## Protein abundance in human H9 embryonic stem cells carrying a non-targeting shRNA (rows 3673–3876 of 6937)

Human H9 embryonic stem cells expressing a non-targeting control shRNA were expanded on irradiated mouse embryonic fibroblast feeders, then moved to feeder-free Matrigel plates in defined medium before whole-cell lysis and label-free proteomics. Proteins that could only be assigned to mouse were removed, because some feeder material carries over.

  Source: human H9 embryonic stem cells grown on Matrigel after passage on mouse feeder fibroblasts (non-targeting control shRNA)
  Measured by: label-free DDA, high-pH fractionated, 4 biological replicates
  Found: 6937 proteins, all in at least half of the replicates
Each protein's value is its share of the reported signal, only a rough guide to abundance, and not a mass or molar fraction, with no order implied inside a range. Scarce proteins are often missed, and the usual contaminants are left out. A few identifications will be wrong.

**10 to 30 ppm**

| gene name | accession | protein name |
| --- | --- | --- |
| ABHD11 | Q8NFV4 | sn-1-specific diacylglycerol lipase ABHD11 |
| ABHD16A | O95870 | Phosphatidylserine lipase ABHD16A |
| ACAP2 | Q15057 | Arf-GAP with coiled-coil, ANK repeat and PH domain-containing protein 2 |
| ADK | P55263 | Adenosine kinase |
| ANKMY2 | Q8IV38 | Ankyrin repeat and MYND domain-containing protein 2 |
| ARL6IP4 | Q66PJ3 | ADP-ribosylation factor-like protein 6-interacting protein 4 |
| ARMCX3 | Q9UH62 | Armadillo repeat-containing X-linked protein 3 |
| ASRGL1 | Q7L266 | Isoaspartyl peptidase/L-asparaginase |
| ATG9A | Q7Z3C6 | Autophagy-related protein 9A |
| ATM | Q13315 | Serine-protein kinase ATM |
| ATP2B4 | P23634 | Plasma membrane calcium-transporting ATPase 4 |
| AVL9 | Q8NBF6 | Late secretory pathway protein AVL9 homolog |
| BLVRA | P53004 | Biliverdin reductase A |
| BRD2 | P25440 | Bromodomain-containing protein 2 |
| BSDC1 | Q9NW68 | BSD domain-containing protein 1 |
| BUB1 | O43683 | Mitotic checkpoint serine/threonine-protein kinase BUB1 |
| C1GALT1C1 | Q96EU7 | C1GALT1-specific chaperone 1 |
| C2orf49 | Q9BVC5 | Ashwin |
| CACTIN | Q8WUQ7 | Splicing factor Cactin |
| CAPN6 | Q9Y6Q1 | Calpain-6 |
| CAT | P04040 | Catalase |
| CBLL1 | Q75N03 | E3 ubiquitin-protein ligase Hakai |
| CCDC25 | Q86WR0 | Coiled-coil domain-containing protein 25 |
| CCDC88C | Q9P219 | Protein Daple |
| CD276 | Q5ZPR3 | CD276 antigen |
| CDC27 | P30260 | Cell division cycle protein 27 homolog |
| CEPT1 | Q9Y6K0 | Choline/ethanolaminephosphotransferase 1 |
| CERS4 | Q9HA82 | Ceramide synthase 4 |
| CFAP298 | P57076 | Cilia- and flagella-associated protein 298 |
| CHMP2A | O43633 | Charged multivesicular body protein 2a |
| CHMP5 | Q9NZZ3 | Charged multivesicular body protein 5 |
| CIP2A | Q8TCG1 | Protein CIP2A |
| CLCC1 | Q96S66 | Chloride channel CLIC-like protein 1 |
| CLK3 | P49761 | Dual specificity protein kinase CLK3 |
| CLPTM1L | Q96KA5 | Lipid scramblase CLPTM1L |
| COL6A2 | P12110 | Collagen alpha-2(VI) chain |
| COX5A | P20674 | Cytochrome c oxidase subunit 5A, mitochondrial |
| CYBA | P13498 | Cytochrome b-245 light chain |
| CYP20A1 | Q6UW02 | Cytochrome P450 20A1 |
| DAB2IP | Q5VWQ8 | Disabled homolog 2-interacting protein |
| DBR1 | Q9UK59 | Lariat debranching enzyme |
| DCP2 | Q8IU60 | m7GpppN-mRNA hydrolase |
| DCTD | P32321 | Deoxycytidylate deaminase |
| DDX19B | Q9UMR2 | ATP-dependent RNA helicase DDX19B |
| DIS3L2 | Q8IYB7 | DIS3-like exonuclease 2 |
| DNAJB5 | O75953 | DnaJ homolog subfamily B member 5 |
| DNAJC17 | Q9NVM6 | DnaJ homolog subfamily C member 17 |
| DOCK4 | Q8N1I0 | Dedicator of cytokinesis protein 4 |
| ELF2 | Q15723 | ETS-related transcription factor Elf-2 |
| EOGT | Q5NDL2 | EGF domain-specific O-linked N-acetylglucosamine transferase |
| ERLEC1 | Q96DZ1 | Endoplasmic reticulum lectin 1 |
| FIBP | O43427 | Acidic fibroblast growth factor intracellular-binding protein |
| FIS1 | Q9Y3D6 | Mitochondrial fission 1 protein |
| GGCX | P38435 | Vitamin K-dependent gamma-carboxylase |
| GSTK1 | Q9Y2Q3 | Glutathione S-transferase kappa 1 |
| GTF2H1 | P32780 | General transcription factor IIH subunit 1 |
| GTPBP3 | Q969Y2 | 5-taurinomethyluridine-[tRNA] synthase subunit GTPB3, mitochondrial |
| GTPBP8 | Q8N3Z3 | GTP-binding protein 8 |
| GTSE1 | Q9NYZ3 | G2 and S phase-expressed protein 1 |
| HDAC7 | Q8WUI4 | Histone deacetylase 7 |
| HERC4 | Q5GLZ8 | Probable E3 ubiquitin-protein ligase HERC4 |
| HIC2 | Q96JB3 | Hypermethylated in cancer 2 protein |
| HIF1AN | Q9NWT6 | Hypoxia-inducible factor 1-alpha inhibitor |
| HMGB3 | O15347 | High mobility group protein B3 |
| HOOK1 | Q9UJC3 | Protein Hook homolog 1 |
| HYCC1 | Q9BYI3 | Hyccin |
| IFITM3 | Q01628 | Interferon-induced transmembrane protein 3 |
| IGSF1 | Q8N6C5 | Immunoglobulin superfamily member 1 |
| IGSF3 | O75054 | Immunoglobulin superfamily member 3 |
| IQSEC2 | Q5JU85 | IQ motif and SEC7 domain-containing protein 2 |
| ISG20L2 | Q9H9L3 | Interferon-stimulated 20 kDa exonuclease-like 2 |
| ITCH | Q96J02 | E3 ubiquitin-protein ligase Itchy homolog |
| KANK1 | Q14678 | KN motif and ankyrin repeat domain-containing protein 1 |
| KANSL1 | Q7Z3B3 | KAT8 regulatory NSL complex subunit 1 |
| KAT8 | Q9H7Z6 | Histone acetyltransferase KAT8 |
| KDM2B | Q8NHM5 | Lysine-specific demethylase 2B |
| KGD4 | P82909 | Alpha-ketoglutarate dehydrogenase component 4 |
| KIAA1671 | Q9BY89 | Uncharacterized protein KIAA1671 |
| KLC2 | Q9H0B6 | Kinesin light chain 2 |
| KPNA1 | P52294 | Importin subunit alpha-5 |
| KPNA6 | O60684 | Importin subunit alpha-7 |
| L3MBTL2 | Q969R5 | Lethal(3)malignant brain tumor-like protein 2 |
| LAMTOR2 | Q9Y2Q5 | Ragulator complex protein LAMTOR2 |
| LENG8 | Q96PV6 | Leukocyte receptor cluster member 8 |
| Lims1 | Q99JW4 | LIM and senescent cell antigen-like-containing domain protein 1 |
| LPCAT4 | Q643R3 | Lysophospholipid acyltransferase LPCAT4 |
| LRRC41 | Q15345 | Leucine-rich repeat-containing protein 41 |
| MAGED1 | Q9Y5V3 | Melanoma-associated antigen D1 |
| MALSU1 | Q96EH3 | Mitochondrial assembly of ribosomal large subunit protein 1 |
| MAP2K2 | P36507 | Dual specificity mitogen-activated protein kinase kinase 2 |
| MAP3K7 | O43318 | Mitogen-activated protein kinase kinase kinase 7 |
| MCRIP1 | C9JLW8 | Mapk-regulated corepressor-interacting protein 1 |
| METTL14 | Q9HCE5 | N(6)-adenosine-methyltransferase non-catalytic subunit METTL14 |
| MGAT2 | Q10469 | Alpha-1,6-mannosyl-glycoprotein 2-beta-N-acetylglucosaminyltransferase |
| MGRN1 | O60291 | E3 ubiquitin-protein ligase MGRN1 |
| MIA2 | Q96PC5 | Melanoma inhibitory activity protein 2 |
| MICU1 | Q9BPX6 | Calcium uptake protein 1, mitochondrial |
| MLKL | Q8NB16 | Mixed lineage kinase domain-like protein |
| MMP25 | Q9NPA2 | Matrix metalloproteinase-25 |
| MPDZ | O75970 | Multiple PDZ domain protein |
| MRPL42 | Q9Y6G3 | Large ribosomal subunit protein mL42 |
| MRPL51 | Q4U2R6 | Large ribosomal subunit protein mL51 |
| MTARC1 | Q5VT66 | Mitochondrial amidoxime-reducing component 1 |
| MTERF3 | Q96E29 | Transcription termination factor 3, mitochondrial |
| MTMR1 | Q13613 | Phosphatidylinositol-3-phosphate phosphatase MTMR1 |
| MTMR12 | Q9C0I1 | Myotubularin-related protein 12 |
| MYCBP | Q99417 | c-Myc-binding protein |
| MYSM1 | Q5VVJ2 | Deubiquitinase MYSM1 |
| N4BP1 | O75113 | NEDD4-binding protein 1 |
| NAT14 | Q8WUY8 | Probable N-acetyltransferase 14 |
| NDUFB11 | Q9NX14 | NADH dehydrogenase [ubiquinone] 1 beta subcomplex subunit 11, mitochondrial |
| NFRKB | Q6P4R8 | Nuclear factor related to kappa-B-binding protein |
| NKAP | Q8N5F7 | NF-kappa-B-activating protein |
| Nras | P08556 | GTPase NRas |
| Nrf1 | Q9WU00 | Nuclear respiratory factor 1 |
| NSMCE4A | Q9NXX6 | Non-structural maintenance of chromosomes element 4 homolog A |
| NT5C3A | Q9H0P0 | Cytosolic 5'-nucleotidase 3A |
| NUDT11 | Q96G61 | Diphosphoinositol polyphosphate phosphohydrolase 3-beta |
| NUDT3 | O95989 | Diphosphoinositol polyphosphate phosphohydrolase 1 |
| NUF2 | Q9BZD4 | Kinetochore protein Nuf2 |
| ORC4 | O43929 | Origin recognition complex subunit 4 |
| P3H3 | Q8IVL6 | Prolyl 3-hydroxylase 3 |
| PAK4 | O96013 | Serine/threonine-protein kinase PAK 4 |
| PCYT1B | Q9Y5K3 | Choline-phosphate cytidylyltransferase B |
| PDCD4 | Q53EL6 | Programmed cell death protein 4 |
| PDGFRB | P09619 | Platelet-derived growth factor receptor beta |
| PEX19 | P40855 | Peroxisomal biogenesis factor 19 |
| PHF23 | Q9BUL5 | PHD finger protein 23 |
| PIAS4 | Q8N2W9 | E3 SUMO-protein ligase PIAS4 |
| PKMYT1 | Q99640 | Membrane-associated tyrosine- and threonine-specific cdc2-inhibitory kinase |
| PLPP3 | O14495 | Phospholipid phosphatase 3 |
| POLB | P06746 | DNA polymerase beta |
| PPT1 | P50897 | Palmitoyl-protein thioesterase 1 |
| PRKACA | P17612 | cAMP-dependent protein kinase catalytic subunit alpha |
| PRR11 | Q96HE9 | Proline-rich protein 11 |
| PSMF1 | Q92530 | Proteasome inhibitor PI31 subunit |
| PSMG3 | Q9BT73 | Proteasome assembly chaperone 3 |
| Rab3a | P63011 | Ras-related protein Rab-3A |
| RABL6 | Q3YEC7 | Rab-like protein 6 |
| RAE1 | P78406 | mRNA export factor RAE1 |
| RAI1 | Q7Z5J4 | Retinoic acid-induced protein 1 |
| RBM4 | Q9BWF3 | RNA-binding protein 4 |
| RICTOR | Q6R327 | Rapamycin-insensitive companion of mTOR |
| ROR2 | Q01974 | Tyrosine-protein kinase transmembrane receptor ROR2 |
| RPL36AL | Q969Q0 | Ribosomal protein eL42-like |
| Rps23 | P62267 | Small ribosomal subunit protein uS12 |
| SALL1 | Q9NSC2 | Sal-like protein 1 |
| SCAP | Q12770 | Sterol regulatory element-binding protein cleavage-activating protein |
| SCARB1 | Q8WTV0 | Scavenger receptor class B member 1 |
| SEC13 | P55735 | Protein SEC13 homolog |
| Selenof | Q9ERR7 | Selenoprotein F |
| SETD1A | O15047 | Histone-lysine N-methyltransferase SETD1A |
| SFXN2 | Q96NB2 | Sideroflexin-2 |
| SFXN4 | Q6P4A7 | Sideroflexin-4 |
| SINHCAF | Q9NP50 | SIN3-HDAC complex-associated factor |
| SLC12A4 | Q9UP95 | Solute carrier family 12 member 4 |
| SLC12A9 | Q9BXP2 | Solute carrier family 12 member 9 |
| SNUPN | O95149 | Snurportin-1 |
| SSU72 | Q9NP77 | RNA polymerase II subunit A C-terminal domain phosphatase SSU72 |
| STK38L | Q9Y2H1 | Serine/threonine-protein kinase 38-like |
| STX18 | Q9P2W9 | Syntaxin-18 |
| SUN2 | Q9UH99 | SUN domain-containing protein 2 |
| TAMM41 | Q96BW9 | Phosphatidate cytidylyltransferase, mitochondrial |
| TBC1D10B | Q4KMP7 | TBC1 domain family member 10B |
| TBL2 | Q9Y4P3 | Transducin beta-like protein 2 |
| Tbp/Tbpl2 | P29037 | TATA-box-binding protein |
| TCF7L1 | Q9HCS4 | Transcription factor 7-like 1 |
| TFAP4 | Q01664 | Transcription factor AP-4 |
| THADA | Q6YHU6 | tRNA (32-2'-O)-methyltransferase regulator THADA |
| THNSL1 | Q8IYQ7 | Threonine synthase-like 1 |
| TIMM21 | Q9BVV7 | Mitochondrial import inner membrane translocase subunit Tim21 |
| TLE1/TLE4 | Q04724 | Transducin-like enhancer protein 1 |
| TMED3 | Q9Y3Q3 | Transmembrane emp24 domain-containing protein 3 |
| TMEM128 | Q5BJH2 | Transmembrane protein 128 |
| Tmem258 | P61166 | Dolichyl-diphosphooligosaccharide--protein glycosyltransferase subunit TMEM258 |
| TMEM87A | Q8NBN3 | Transmembrane protein 87A |
| TOLLIP | Q9H0E2 | Toll-interacting protein |
| Tpm2 | P58774 | Tropomyosin beta chain |
| TRMT61A | Q96FX7 | tRNA (adenine(58)-N(1))-methyltransferase catalytic subunit TRMT61A |
| Tubb3 | Q9ERD7 | Tubulin beta-3 chain |
| TUT4 | Q5TAX3 | Terminal uridylyltransferase 4 |
| TXNDC15 | Q96J42 | Thioredoxin domain-containing protein 15 |
| UBE2V2 | Q15819 | Ubiquitin-conjugating enzyme E2 variant 2 |
| UBR1 | Q8IWV7 | E3 ubiquitin-protein ligase UBR1 |
| UGCG | Q16739 | Ceramide glucosyltransferase |
| UNC13B | O14795 | Protein unc-13 homolog B |
| VAMP7 | P51809 | Vesicle-associated membrane protein 7 |
| VMP1 | Q96GC9 | Vacuole membrane protein 1 |
| VPS18 | Q9P253 | Vacuolar protein sorting-associated protein 18 homolog |
| Vps25 | Q9CQ80 | Vacuolar protein-sorting-associated protein 25 |
| WASL | O00401 | Actin nucleation-promoting factor WASL |
| WBP2 | Q969T9 | WW domain-binding protein 2 |
| WDR4 | P57081 | tRNA (guanine-N(7)-)-methyltransferase non-catalytic subunit WDR4 |
| WEE1 | P30291 | Wee1-like protein kinase |
| WRN | Q14191 | Bifunctional 3'-5' exonuclease/ATP-dependent helicase WRN |
| YEATS2 | Q9ULM3 | YEATS domain-containing protein 2 |
| YJU2 | Q9BW85 | Splicing factor YJU2 |
| YKT6 | O15498 | Synaptobrevin homolog YKT6 |
| YTHDF1 | Q9BYJ9 | YTH domain-containing family protein 1 |
| YY1 | P25490 | Transcriptional repressor protein YY1 |
| ZBTB40 | Q9NUA8 | Zinc finger and BTB domain-containing protein 40 |
| Zfpl1 | Q9DB43 | Zinc finger protein-like 1 |
| ZFYVE16 | Q7Z3T8 | Zinc finger FYVE domain-containing protein 16 |
| ZNF143 | P52747 | Zinc finger protein 143 |